SDHA, Succinate dehydrogenase [ubiquinone] flavoprotein subunit, mitochondrial in Homo sapiens (entries 1 to 243 of 1216)

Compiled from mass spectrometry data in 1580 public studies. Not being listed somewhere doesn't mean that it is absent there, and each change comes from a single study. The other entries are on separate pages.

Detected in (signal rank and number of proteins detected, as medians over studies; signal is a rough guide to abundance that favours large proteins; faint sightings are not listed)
  bile duct [no. 53 of 4600 (1 study)]
  D283 Med cells [no. 83 of 9600 (1 study)]
  kidney tubulointerstitium [no. 87 of 6800 (1 study)]
  NCI-H660 cells [no. 110 of 9500 (1 study)]
  right atrium [no. 94 of 5200 (2 studies, 87 to 100)]
  left atrium [no. 96 of 5300 (1 study)]
  anterior lens capsule [no. 98 of 5500 (1 study)]
  iPSC-derived cardioids [no. 93 of 4600 (1 study)]
  kidney cortex [no. 96 of 4600 (2 studies, 78 to 110)]
  interventricular septum [no. 110 of 5400 (1 study)]
  BT12 cells [no. 77 of 2400 (1 study)]
  CA1 region of hippocampus [no. 120 of 5300 (1 study)]
  entorhinal cortex [no. 110 of 4800 (1 study)]
  perirhinal cortex [no. 120 of 4900 (1 study)]
  BxPC-3 cells [no. 99 of 3300 (3 studies, 98 to 430)]
  acute myeloid leukemia cells [no. 120 of 4300 (1 study)]
  lung microvascular endothelial cells [no. 120 of 4600 (1 study)]
  left ventricle myocardium [no. 98 of 2700 (3 studies, 62 to 350)]
  occipital artery [no. 130 of 4200 (1 study)]
  heart left ventricle [no. 120 of 3100 (5 studies, 53 to 250)]
  Huh7 cells (Homo sapiens with MERS coronavirus) [no. 180 of 6900 (1 study)]
  right ventricle myocardium [no. 120 of 2600 (1 study)]
  HUVEC-CS cells [no. 190 of 5900 (1 study)]
  soleus muscle [no. 170 of 4700 (2 studies, 140 to 200)]
  memory T cells [no. 190 of 5500 (1 study)]
  293T cells (Homo sapiens with Severe acute respiratory syndrome coronavirus 2) [no. 220 of 7600 (1 study)]
  kidney [no. 140 of 2700 (10 studies, middle half 110 to 180)]
  cervical squamous cell carcinoma cells [no. 210 of 6300 (1 study)]
  Patu-T cells [no. 140 of 2800 (1 study)]
  temporal artery [no. 170 of 4200 (1 study)]
  SUIT-2.028 cells [no. 110 of 1700 (1 study)]
  myospheres [no. 130 of 2500 (1 study)]
  muscle-tendon tissue [no. 150 of 3000 (1 study)]
  left atrial appendage [no. 130 of 2200 (1 study)]
  iris [no. 140 of 2800 (1 study)]
  KYSE-270 cells [no. 250 of 8300 (1 study)]
  DKFZ-BT66 cells [no. 210 of 5700 (1 study)]
  PeTa cells [no. 170 of 3700 (1 study)]
  WaGa cells (Homo sapiens with Merkel cell polyomavirus) [no. 180 of 4200 (1 study)]
  enteroids [no. 220 of 6300 (1 study)]
  LM3 cells [no. 200 of 5300 (1 study)]
  THP-1 cells (Homo sapiens with Semliki Forest virus) [no. 200 of 4900 (1 study)]
  myocardium [no. 150 of 2800 (1 study)]
  LX-2 cells [no. 250 of 7300 (2 studies, 170 to 320)]
  hepatocytes [no. 180 of 3500 (7 studies, 120 to 370)]
  adrenal gland [no. 240 of 6300 (3 studies, 150 to 1200)]
  adipocytes [no. 190 of 3700 (2 studies, 170 to 210)]
  pheochromocytoma cells [no. 190 of 3600 (1 study)]
  kidney tubules [no. 220 of 5000 (1 study)]
  small intestine epithelium [no. 94 of 890 (1 study)]
  RH36 cells [no. 210 of 4300 (1 study)]
  H292 cells [no. 130 of 1700 (1 study)]
  liver spheroids [no. 190 of 3700 (2 studies, 110 to 280)]
  primary hepatocytes [no. 230 of 4900 (3 studies, 170 to 250)]
  hepatocyte spheroids [no. 180 of 3200 (3 studies, 140 to 220)]
  bone marrow plasma cells [no. 230 of 4900 (2 studies, 160 to 310)]
  VM-Cub-1 cells [no. 160 of 2400 (1 study)]
  colon goblet cells [no. 270 of 6800 (1 study)]
  heart [no. 160 of 2400 (6 studies, 140 to 440)]
  NCI-H292 cells [no. 150 of 2000 (1 study)]
  naive T cells [no. 250 of 5400 (1 study)]
  proximal tubular epithelial cells [no. 270 of 6400 (1 study)]
  metastatic pancreatic ductal adenocarcinoma tumor [no. 280 of 7000 (1 study)]
  bladder cancer cell lines [no. 240 of 4900 (1 study)]
  left ventricle [no. 240 of 5000 (5 studies, 70 to 330)]
  CD4+CCR6+ T cells [no. 240 of 5000 (1 study)]
  sperm [no. 200 of 3300 (8 studies, middle half 140 to 270)]
  pancreatic cancer cells [no. 270 of 6300 (3 studies, 270 to 400)]
  LS180 cells [no. 360 of 11000 (1 study)]
  craniopharyngioma [no. 210 of 3600 (1 study)]
  peripheral blood AML blasts [no. 260 of 5500 (1 study)]
  right atrial appendage [no. 230 of 3900 (1 study)]
  retinal pigment epithelium [no. 310 of 7100 (1 study)]
  intestinal epithelial cell monolayers [no. 270 of 5500 (1 study)]
  skeletal muscle fibers [no. 170 of 2200 (7 studies, 130 to 400)]
  OV231 cells [no. 320 of 7200 (1 study)]
  KMS-34 cells [no. 260 of 4700 (1 study)]
  liver [no. 260 of 4700 (21 studies, middle half 170 to 280)]
  HSMM-C3 cells [no. 250 of 4100 (1 study)]
  colon mucosa [no. 230 of 3700 (4 studies, 200 to 270)]
  N/TERT-1 keratinocytes [no. 320 of 6900 (1 study)]
  C-28/I2 cells [no. 240 of 3800 (1 study)]
  jejunal enterocytes [no. 300 of 6200 (1 study)]
  SaOS-2 cells [no. 320 of 7000 (1 study)]
  ileum [no. 230 of 3500 (1 study)]
  Merkel cell carcinoma xenograft tumor (Homo sapiens with Mus musculus) [no. 410 of 11000 (1 study)]
  astrocytes (Homo sapiens with Human immunodeficiency virus 1 with Severe acute respiratory syndrome coronavirus 2) [no. 300 of 5600 (1 study)]
  OPM-2 cells [no. 370 of 8100 (1 study)]
  UPMM3 cells [no. 230 of 3200 (1 study)]
  SU.86.86 cells [no. 370 of 7900 (1 study)]
  PSN1 cells [no. 390 of 8900 (1 study)]
  osteosarcoma cells [no. 350 of 7100 (1 study)]
  peripheral blood leukemia cells [no. 320 of 5600 (3 studies, 310 to 320)]
  osteoblasts [no. 350 of 7100 (1 study)]
  Panc 10.05 cells [no. 320 of 5500 (1 study)]
  SET-2 cells [no. 330 of 5900 (1 study)]
  valve interstitial cells [no. 380 of 7600 (1 study)]
  metastatic tumor [no. 200 of 2100 (1 study)]
  nasal epithelium ALI culture [no. 280 of 4300 (1 study)]
  LP-1 cells [no. 400 of 8100 (1 study)]
  QH cells [no. 260 of 3500 (1 study)]
  SIG-M5 cells [no. 340 of 5800 (1 study)]
  nasal epithelium ALI culture (Homo sapiens with Severe acute respiratory syndrome coronavirus 2) [no. 290 of 4300 (1 study)]
  HepAD38 cells [no. 300 of 4400 (1 study)]
  cerebral cortex [no. 330 of 5500 (5 studies, 130 to 590)]
  CD4+ CAR-T cells [no. 320 of 5100 (1 study)]
  SF188 cells [no. 240 of 2800 (1 study)]
  NUGC-4 cells [no. 220 of 2300 (1 study)]
  prefrontal cortex [no. 320 of 5000 (2 studies, 260 to 390)]
  KBM-7 cells [no. 400 of 7500 (1 study)]
  PEO1 cells [no. 370 of 6300 (1 study)]
  MKL-1 cells (Homo sapiens with Merkel cell polyomavirus) [no. 290 of 3900 (1 study)]
  hippocampus [no. 300 of 4100 (4 studies, 110 to 460)]
  Hs 766T cells [no. 230 of 2400 (2 studies, 210 to 240)]
  NCI-H1975 cells [no. 350 of 5500 (2 studies, 310 to 380)]
  DKFZ-BT40 cells [no. 350 of 5600 (1 study)]
  prostate cancer organoids [no. 400 of 7100 (1 study)]
  BE(2)-C cells [no. 350 of 5400 (2 studies, 280 to 420)]
  astrocytes (Homo sapiens with Severe acute respiratory syndrome coronavirus 2) [no. 360 of 5600 (1 study)]
  Caco-2 cells (Homo sapiens with Severe acute respiratory syndrome coronavirus 2) [no. 340 of 5100 (4 studies, 200 to 440)]
  MDA-MB-468 cells [no. 360 of 5600 (5 studies, 240 to 1100)]
  U1 cells (Homo sapiens with Human immunodeficiency virus 1) [no. 390 of 6400 (1 study)]
  SNU-C5 cells (Homo sapiens with Escherichia coli) [no. 460 of 9100 (1 study)]
  HBLAK cells [no. 240 of 2400 (1 study)]
  transplanted colon organoids [no. 340 of 4700 (1 study)]
  SUIT-2 cells [no. 240 of 2300 (2 studies, 180 to 290)]
  OCI-AML5 cells [no. 380 of 5900 (1 study)]
  monocytes (Homo sapiens with Zika virus) [no. 260 of 2800 (1 study)]
  HepaRG cells [no. 230 of 2200 (3 studies, 210 to 240)]
  tubulointerstitium [no. 180 of 1300 (1 study)]
  sensorimotor cortex [no. 290 of 3200 (1 study)]
  stem cell-derived cardiomyocyte aggregates [no. 320 of 4000 (1 study)]
  CD34+ hematopoietic stem/progenitor cells [no. 430 of 7000 (1 study)]
  brain [no. 350 of 4700 (5 studies, 280 to 890)]
  cerebellum [no. 310 of 3700 (5 studies, 190 to 650)]
  UPMM2 cells [no. 280 of 3000 (1 study)]
  293T cells [no. 380 of 5400 (2 studies, 220 to 550)]
  type 2 skeletal muscle fibers [no. 230 of 1900 (1 study)]
  Huh7 xenograft tumor (Homo sapiens with Mus musculus) [no. 350 of 4400 (1 study)]
  PNT1A cells [no. 380 of 5300 (1 study)]
  retina [no. 340 of 4100 (2 studies, 330 to 340)]
  HK-2 cells [no. 360 of 4600 (2 studies, 320 to 390)]
  induced regulatory T cells [no. 310 of 3500 (1 study)]
  NCM460 cells [no. 200 of 1300 (1 study)]
  A-498 cells [no. 390 of 5300 (2 studies, 240 to 550)]
  type 1 skeletal muscle fibers [no. 230 of 1900 (1 study)]
  T-ALL cells [no. 370 of 4800 (2 studies, 340 to 400)]
  subcutaneous adipose tissue [no. 300 of 3100 (4 studies, 270 to 580)]
  OCI-AML3 cells [no. 350 of 4300 (3 studies, 240 to 460)]
  umbilical cord blood [no. 250 of 2200 (1 study)]
  peripheral blood mononuclear cells [no. 410 of 5900 (5 studies, 280 to 1100)]
  TEX cells [no. 440 of 6800 (1 study)]
  iPSC-derived cardiac cells [no. 450 of 6800 (1 study)]
  NALM-6 cells [no. 490 of 8100 (1 study)]
  SNU-C5 cells [no. 480 of 8000 (1 study)]
  cardiac organoids [no. 390 of 5200 (2 studies, 390 to 400)]
  Caco-2 cells [no. 370 of 4500 (7 studies, 190 to 1900)]
  dermis [no. 260 of 2300 (3 studies, 210 to 760)]
  bone marrow leukemic blasts [no. 260 of 2200 (1 study)]
  OCI-AML2 cells [no. 400 of 5200 (2 studies, 340 to 450)]
  UPMD2 cells [no. 310 of 3200 (1 study)]
  Huh7 cells (Homo sapiens with SARS coronavirus) [no. 440 of 6500 (1 study)]
  Ewing sarcoma cells [no. 470 of 7300 (1 study)]
  bronchial epithelial cells [no. 370 of 4600 (2 studies, 210 to 540)]
  ovarian carcinoma [no. 370 of 4400 (1 study)]
  skin mast cells [no. 300 of 2900 (1 study)]
  synovial membrane [no. 460 of 7000 (1 study)]
  paraganglioma [no. 330 of 3500 (1 study)]
  SK-N-BE(2) cells [no. 450 of 6600 (2 studies, 370 to 540)]
  naive B cells [no. 320 of 3300 (2 studies, 310 to 340)]
  Kasumi-1 cells [no. 400 of 5200 (2 studies, 340 to 470)]
  pancreas [no. 340 of 3600 (6 studies, 64 to 550)]
  KG-1a cells [no. 430 of 6000 (1 study)]
  CD4+ T cells [no. 400 of 5200 (4 studies, 360 to 910)]
  T24 cells [no. 430 of 5700 (3 studies, 420 to 990)]
  A549 cells (Homo sapiens with Human adenovirus C serotype 5) [no. 420 of 5600 (1 study)]
  OMM2.3 cells [no. 320 of 3300 (1 study)]
  LS174T cells [no. 390 of 4700 (2 studies, 260 to 520)]
  HCA2 fibroblasts [no. 250 of 2000 (1 study)]
  ML-2 cells [no. 430 of 5800 (1 study)]
  high-grade glioma [no. 340 of 3500 (2 studies, 180 to 500)]
  skeletal muscle [no. 270 of 2100 (17 studies, middle half 190 to 310)]
  MCF7 and T47D cells [no. 500 of 7400 (1 study)]
  Mono-Mac-6 cells [no. 450 of 6000 (1 study)]
  gastric cancer cell lines [no. 500 of 7500 (1 study)]
  LNCaP cells [no. 410 of 5000 (8 studies, middle half 310 to 560)]
  CD34+ bone marrow cells [no. 370 of 4100 (1 study)]
  BT-20 cells [no. 450 of 6000 (2 studies, 160 to 740)]
  skin tumor [no. 340 of 3500 (2 studies, 330 to 360)]
  OECM-1 cells [no. 480 of 6700 (1 study)]
  MKN45 cells [no. 290 of 2400 (1 study)]
  middle temporal gyrus [no. 340 of 3200 (1 study)]
  substantia nigra [no. 330 of 3200 (4 studies, 310 to 760)]
  SCaBER cells [no. 430 of 5400 (1 study)]
  CD3+ T cells [no. 330 of 3100 (1 study)]
  induced hepatocytes [no. 450 of 5900 (1 study)]
  KG-1 cells [no. 460 of 6000 (1 study)]
  jejunal mucosa [no. 480 of 6400 (1 study)]
  intestinal organoid monolayers (Homo sapiens with microbial community) [no. 470 of 6300 (1 study)]
  lymphoblastoid cells [no. 360 of 3600 (2 studies, 340 to 370)]
  amygdala [no. 250 of 1700 (1 study)]
  UT-7 cells [no. 460 of 5900 (1 study)]
  MM6 cells [no. 460 of 5900 (1 study)]
  OKF6/TERT1 cells [no. 390 of 4100 (1 study)]
  jejunal enteroids [no. 500 of 6700 (1 study)]
  thoracic aorta [no. 500 of 6800 (1 study)]
  VL-17A cells [no. 480 of 6100 (1 study)]
  Ishikawa cells [no. 450 of 5400 (2 studies, 350 to 540)]
  gingival epithelial cells [no. 210 of 1100 (1 study)]
  PL-21 cells [no. 460 of 5700 (1 study)]
  iPSC-derived retinal pigment epithelium [no. 530 of 7600 (1 study)]
  imBMEP-A cells [no. 360 of 3500 (1 study)]
  H4 neuroglioma cells [no. 360 of 3500 (1 study)]
  kidney tubular epithelial cells [no. 590 of 9200 (1 study)]
  VCaP cells [no. 490 of 6300 (2 studies, 430 to 550)]
  cortical organoids [no. 430 of 4900 (4 studies, 240 to 600)]
  SCC13 cells [no. 410 of 4400 (1 study)]
  adipose tissue mast cells [no. 340 of 3000 (1 study)]
  HCCLM3 cells [no. 470 of 5800 (1 study)]
  MD55A3 cells [no. 540 of 7700 (1 study)]
  HEK293T cells (Homo sapiens with Severe acute respiratory syndrome coronavirus 2) [no. 450 of 5200 (1 study)]
  MV4-11 cells [no. 500 of 6300 (6 studies, 340 to 810)]
  terminal ileum [no. 240 of 1500 (1 study)]
  skeletal muscle myotubes [no. 360 of 3400 (2 studies, 230 to 500)]
  22Rv1 cells [no. 450 of 5100 (9 studies, middle half 370 to 540)]
  SW1463 cells [no. 580 of 8600 (1 study)]
  pancreatic stellate cells [no. 410 of 4200 (1 study)]
  MCF7-TR cells [no. 350 of 3100 (1 study)]
  HPAC cells [no. 310 of 2400 (3 studies, 270 to 420)]
  SK-N-SH cells [no. 370 of 3300 (1 study)]
  colon organoids [no. 370 of 3300 (3 studies, 230 to 390)]
  intervertebral disc (Homo sapiens with Mycobacterium tuberculosis) [no. 240 of 1400 (1 study)]
  Hs 578T cells [no. 490 of 5800 (1 study)]
  MFM223 and MDA-MB-231 cells [no. 540 of 6900 (1 study)]
  olfactory bulb [no. 360 of 3000 (2 studies, 310 to 400)]
  MM.1S cells [no. 490 of 5600 (8 studies, middle half 390 to 530)]
  lung tumor [no. 450 of 4700 (5 studies, 280 to 540)]
  patient-derived tumoroids [no. 530 of 6600 (1 study)]
  KM12C cells [no. 530 of 6800 (1 study)]
  CD8+ T cell clones [no. 350 of 2800 (1 study)]
  brown adipocytes [no. 360 of 3100 (1 study)]
  exocrine pancreas [no. 500 of 5800 (2 studies, 260 to 730)]
  occipital cortex [no. 400 of 3800 (1 study)]